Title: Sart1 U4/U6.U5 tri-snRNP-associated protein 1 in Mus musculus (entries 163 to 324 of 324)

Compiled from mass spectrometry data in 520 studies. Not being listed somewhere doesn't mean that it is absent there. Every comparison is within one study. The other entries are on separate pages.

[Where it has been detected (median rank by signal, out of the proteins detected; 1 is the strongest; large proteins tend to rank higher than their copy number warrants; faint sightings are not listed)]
brain endothelial cells — #1900 of 4900 (4 studies, 1700 to 2300)
ileum — #2200 of 6100 (1 study)
cortical thymic epithelial cells — #1500 of 2900 (1 study)
pancreatic epithelial cells — #2100 of 5400 (1 study)
kidney abscess (Mus musculus with Staphylococcus aureus) — #1300 of 2100 (1 study)
bone marrow neutrophils — #1800 of 4000 (3 studies, 1300 to 2000)
lung — #2300 of 6300 (14 studies, middle half 1900 to 3200)
tenocytes — #2300 of 6200 (1 study)
testis — #2200 of 5900 (7 studies, 260 to 3300)
bone marrow-derived macrophages — #2100 of 5100 (11 studies, middle half 1700 to 2300)
BV-2 cells — #2300 of 6200 (3 studies, 1300 to 2400)
renal proximal tubule cells — #1300 of 2000 (1 study)
kidney glomerulus — #2800 of 8800 (1 study)
tendon — #1400 of 2300 (1 study)
forearm bone — #2500 of 6400 (1 study)
cerebellum — #2100 of 4500 (8 studies, middle half 2100 to 2800)
spinal cord macrophages — #2800 of 8400 (1 study)
distal colon — #2400 of 6000 (1 study)
liver — #2300 of 5700 (48 studies, middle half 1800 to 3400)
colon — #2700 of 7500 (5 studies, 1600 to 3100)
intestinal epithelial cells — #2600 of 7300 (1 study)
alveolar macrophages — #2000 of 4000 (1 study)
pancreatic islets — #2600 of 7200 (4 studies, 2000 to 3000)
paw skin — #2600 of 6900 (2 studies, 2400 to 2800)
proximal colon — #2400 of 5900 (1 study)
Y1 cells — #1800 of 3400 (1 study)
Paneth cells (Mus musculus with Salmonella enterica) — #2200 of 4600 (1 study)
cultured microglia — #2700 of 7000 (1 study)
reprogrammed hepatocytes — #2000 of 3800 (1 study)
jejunum — #2700 of 6700 (2 studies, 2000 to 3400)
Paneth cells — #2200 of 4600 (1 study)
splenic red pulp macrophages — #2700 of 6400 (1 study)
striatum — #2800 of 7200 (4 studies, 2600 to 4600)
gastric epithelial cells — #2200 of 4400 (1 study)
thalamus — #3200 of 8800 (1 study)
MPC3 cells — #1700 of 2500 (1 study)
synovial fluid cells — #1900 of 3100 (1 study)
astrocytes — #2800 of 6800 (2 studies, 2600 to 3100)
olfactory bulb — #2500 of 5200 (2 studies)
large intestine — #3000 of 7300 (1 study)
epididymal white adipose tissue — #2800 of 6200 (3 studies, 2500 to 4400)
subcutaneous white adipose tissue — #3000 of 7100 (2 studies, 2700 to 3300)
cortical astrocytes — #2900 of 6500 (1 study)
spleen T cells — #2100 of 3300 (1 study)
hippocampal CA pyramidal cell layer — #2200 of 3800 (1 study)
Hoxb8-derived macrophages — #2700 of 5100 (2 studies, 2500 to 2800)
cardiac outflow tract — #2900 of 6200 (1 study)
stomach — #3300 of 7700 (3 studies, 3100 to 3700)
cecum — #2400 of 4200 (1 study)
kidney — #2900 of 5900 (16 studies, middle half 2600 to 3300)
heart — #2600 of 4700 (11 studies, middle half 2200 to 2900)
nucleus pulposus — #2500 of 4300 (1 study)
small intestine — #3000 of 6000 (2 studies, 1800 to 4200)
midbrain — #2700 of 5100 (1 study)
sublingual gland — #2400 of 3900 (1 study)
frontal cortex — #2900 of 5400 (2 studies, 2800 to 2900)
thoracic aorta — #3500 of 7900 (1 study)
calvarial osteoblasts — #2700 of 4800 (1 study)
Hepa 1-6 cells — #3400 of 7800 (1 study)
prefrontal cortex — #3100 of 6200 (3 studies, 2900 to 3400)
pancreas — #3400 of 7400 (2 studies, 3200 to 3600)
blood myeloid cells — #3100 of 6000 (1 study)
hippocampus — #3200 of 6500 (9 studies, middle half 2900 to 3700)
muscle — #2400 of 3500 (1 study)
bone marrow — #3200 of 6200 (3 studies, 1400 to 3300)
gonadal adipose tissue — #3300 of 6400 (1 study)
MIN6 cells — #3100 of 5600 (2 studies, 1700 to 4500)
hippocampal neurons — #3500 of 7300 (2 studies, 3000 to 4100)
heart left ventricle — #3000 of 5100 (2 studies, 2500 to 3500)
fetal liver HSPCs — #2600 of 3800 (1 study)
brain — #3300 of 6100 (23 studies, middle half 2200 to 3600)
kidney tubules — #3300 of 6100 (2 studies)
calvaria — #2900 of 4600 (1 study)
visceral adipose tissue — #3500 of 6300 (2 studies, 2500 to 4400)
subcutaneous adipose tissue — #3500 of 6200 (2 studies, 2100 to 4800)
aorta — #3100 of 4800 (1 study)
dorsal root ganglion — #4000 of 7900 (3 studies, 2300 to 4800)
soleus muscle — #3300 of 4800 (1 study)
gonadal white adipocytes — #4200 of 7600 (1 study)
hypothalamus — #4100 of 7100 (3 studies, 3800 to 4300)
brown adipose tissue — #3800 of 6000 (4 studies, 2600 to 3900)
sciatic nerve — #4200 of 7000 (3 studies, 3500 to 4500)
mammary xenograft tumor (Homo sapiens with Mus musculus) — #5500 of 8100 (1 study)

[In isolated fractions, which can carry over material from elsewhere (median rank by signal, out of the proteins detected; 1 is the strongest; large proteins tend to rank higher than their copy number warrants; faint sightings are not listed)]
C2C12 cells, nucleus — #160 of 5800 (1 study)
forebrain excitatory neurons, nucleus — #130 of 2100 (1 study)
liver, nucleus — #170 of 2800 (1 study)
liver, pericentric heterochromatin — #150 of 2100 (1 study)
early differentiated embryonic stem cells, chromatin — #230 of 4200 (1 study)
embryonic stem cells, chromatin — #260 of 3400 (6 studies, 190 to 460)
epiblast stem cells, chromatin — #300 of 4000 (1 study)
brain, pericentric heterochromatin — #270 of 2800 (1 study)
pluripotent stem cells, chromatin — #410 of 5600 (1 study)
embryonic stem cells, nuclear extract — #320 of 3200 (2 studies, 280 to 360)
brain, nucleus — #340 of 3100 (1 study)
embryonic stem cells, nucleus — #490 of 4200 (3 studies, 390 to 1100)
leptotene/zygotene spermatocytes, chromatin — #330 of 1700 (1 study)
pachytene/diplotene/diakinesis spermatocytes, chromatin — #390 of 2000 (1 study)
embryonic stem cells, mitotic chromosomes — #590 of 3100 (1 study)
iKras PDAC cells, RNA-bound proteins (OOPS interface) — #550 of 2200 (1 study)
stem cells, chromatin — #830 of 4600 (1 study)
mesothelial cells, membranes — #940 of 6000 (1 study)
J774 macrophages, light membranes — #800 of 3100 (1 study)
small intestinal epithelial cells, membranes — #1200 of 6400 (1 study)
retina outer nuclear layer, outer nuclear layer — #900 of 3200 (1 study)
pancreas, soluble fraction — #1200 of 4000 (1 study)
MH-S cells, extracellular vesicles — #1200 of 4300 (1 study)
bone marrow, cytoplasm — #1700 of 7300 (1 study)
liver, nuclear extract — #1800 of 6500 (1 study)
brain microvessels, microvascular fragments — #2500 of 9100 (1 study)
bone marrow, membranes — #2500 of 8500 (1 study)

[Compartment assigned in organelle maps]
nucleus — liver, RAW264.7 cells
nucleus, non-chromatin — E14TG2a cells

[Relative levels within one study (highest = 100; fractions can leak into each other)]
blastocyst 100, morula 54, 8-cell embryo 50, 4-cell embryo 30, down to MII oocytes 22
microglia 100, BV-2 cells 25, cultured microglia 17
small intestine 100, liver 86, heart 81, kidney 59, down to stomach 38
paw skin 100, dorsal spinal cord 66, dorsal root ganglion 49, sciatic nerve 35
fractions of neural stem cells: nucleus 100, whole 36, cytosol 32

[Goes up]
8-cell embryo vs 4-cell embryo — mouse oocytes and preimplantation embryos — 1.6-fold (n=3)
blastocyst vs full-grown oocyte — blastocysts from C57BL/6J female x PWK/PhJ male mice, cultured in vitro from 8-cell embryos vs full-grown oocytes of C57BL/6J female mice — 25-fold (n=2)
CYLD-deficient vs wild-type, day 4 of reprogramming — mouse embryonic fibroblasts and early iPSC colonies during reprogramming with Yamanaka factors — 1.6-fold (n=3)
LPS (6 h) vs untreated — immortalized mouse macrophages (wild type) — 1.5-fold (n=3)
wild-type Citrobacter rodentium infection vs uninfected — intestinal epithelial cells isolated from the colon of mice — 1.5-fold (n=2)
valinomycin vs vehicle — mouse NIH-3T3 fibroblasts — 1.8-fold (n=3)

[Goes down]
NMDA-induced chemical LTD vs untreated — primary cortical neurons cultured from E16.5 C57BL/6 mouse embryos — 1.3-fold (n=4)
day 4 neutrophils vs day 0 progenitors, control cells — neutrophils differentiated from mouse Hoxb8 cells for 4 days vs mouse Hoxb8 cell-derived progenitors, before differentiation — 2.3-fold (n=3)
4 weeks vs 1 week of age — kidney of C57BL/6J mice — 1.6-fold (n=10)
monocytic MDSC vs TAM — purified monocytic myeloid-derived suppressor cells differentiated ex vivo from bone marrow of C57BL/6 mice vs ex vivo differentiated bone marrow-derived myeloid cells of C57BL/6 mice cultured in B16F0-MCSF conditioned medium — 6.7-fold (n=3)
P0 vs E17 — neocortex lysate of CD-1 mice — 1.7-fold (n=3)
postnatal day 15 vs day 10 — oocytes isolated from mouse ovaries — 3-fold (n=6)
beta-cell Vps41 knockout vs floxed control — pancreatic islets of female mice — 1.5-fold (n=3)
24 h 2D culture of primary hepatocytes vs whole liver — primary hepatocytes isolated from liver of adult male C57BL/6NTac mice and 2D-cultured vs liver of adult male C57BL/6NTac mice — 3.4-fold (n=8)
IFN-γ activation vs resting — phagosomes isolated from RAW264.7 mouse macrophages — quantified only in resting (n=3)

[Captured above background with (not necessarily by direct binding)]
anti-RBM5 rabbit antibody pull-down vs no-antibody control, wild type — brain tissue of wild-type and R6/2 Huntington's disease model mice, co-immunoprecipitation — 13-fold (n=4)
doxycycline-induced V2 complementation vs no doxycycline — BiCAP GFP-trap pull-downs of FAM134B1-Venus fragment complexes from C2C12 myotubes — 2.4-fold (n=4)
TRF2 ChIP vs IgG ChIP — ChIP pull-downs of crosslinked chromatin from mouse R1E embryonic stem cells — 2.1-fold (n=4)
mTurbo-RBM7 (10 min biotin) vs untagged cells (10 min biotin) — streptavidin pull-downs from mouse embryonic stem cells — quantified only in RBM7 10 min (n=3)
KLF5 antibody pull-down vs IgG control — anti-KLF5 and control IgG immunoprecipitations from mouse E14 embryonic stem cells — 2.9-fold (n=3)
anti-TPR IP vs control rabbit serum IP — immunoprecipitates from wild-type E16.5 foetal testes of mice — quantified only in TPR IP (n=3)
TRF2 ChIP vs IgG ChIP — ChIP pull-downs of crosslinked chromatin from mouse liver — 11-fold (n=4)
CLOCK pull-down vs IgG control, ZT7 — chromatin immunoprecipitates from formaldehyde-crosslinked liver of C57BL/6N mice — 2.9-fold (n=4)
MCM2-TurboID pull-down vs control — streptavidin pull-downs of biotinylated proteins from S-phase synchronized mouse NIH3T3 cells — 50-fold (n=2)
POLE3-TurboID pull-down vs control — streptavidin pull-downs of biotinylated proteins from S-phase synchronized mouse NIH3T3 cells — 100-fold (n=2)
POLE4-TurboID pull-down vs control — streptavidin pull-downs of biotinylated proteins from S-phase synchronized mouse NIH3T3 cells — 33-fold (n=2)
KLF5 antibody pull-down vs IgG control — anti-KLF5 and control IgG immunoprecipitations from mouse trophoblast stem cells — quantified only in TSC KLF5 (n=3)

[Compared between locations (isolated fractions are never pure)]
brain capillary fraction vs whole brain lysate — Mus musculus — 1.8-fold higher (n=4)
isolated brain endothelial cells vs full brain tissue — Mus musculus — 3.6-fold higher (n=4)
cerebellum vs frontal cortex — Mus musculus — 1.6-fold higher (n=8)
dentate gyrus granule cells vs CA pyramidal cells — Mus musculus — 2.5-fold higher (n=2)
liver vs kidney — Mus musculus — 1.4-fold higher (n=4)
lung vs liver, ZT7 — Mus musculus nuclear extract — 2.8-fold lower (n=3)
nucleus vs whole cell input — mouse neural stem cells — 2.8-fold higher (n=4)
nucleus vs cytosol — mouse neural stem cells — 3-fold higher (n=4)
podocytes vs endothelial cells — Mus musculus — 2-fold lower (n=5)
outer nuclear layer vs photoreceptor segments, in control mice — Mus musculus — 9.6-fold higher (n=6)
epithelial cell-enriched fraction vs whole jejunum tissue — Mus musculus — 1.6-fold higher (n=9)
TIS vs parental cell lysate — Mus musculus T-cell blasts — quantified only in CD4 T cells (n=3)
TIS vs parental cell lysate — Mus musculus T-cell blasts — 2.1-fold lower (n=3)
exosomes vs parental cell lysate — Mus musculus T-cell blasts — 2.5-fold lower (n=3)

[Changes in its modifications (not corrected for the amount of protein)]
S112 phosphorylation (Q9Z315): 32 °C vs 37 °C, both in 350 mOsm/l medium — quiescent primary lung fibroblasts from mice, grown to confluence in culture — 1.3-fold higher (n=2)
S332 phosphorylation (Q9Z315): HBSS starvation (1 h) vs fed DMEM, in ULK1-re-expressing cells — ULK1/ULK2 double knockout mouse embryonic fibroblasts — 1.5-fold higher (n=5)
S392 phosphorylation (Q9Z315): 32 °C vs 37 °C, both in 350 mOsm/l medium — quiescent primary lung fibroblasts from mice, grown to confluence in culture — 1.4-fold lower (n=2)
S84 phosphorylation (Q9Z315): high KCl (56 mM, 5 min) vs low KCl (5.6 mM, 5 min) — cultured hippocampal neurons from mouse embryos (DIV21) — 1.5-fold lower (n=4)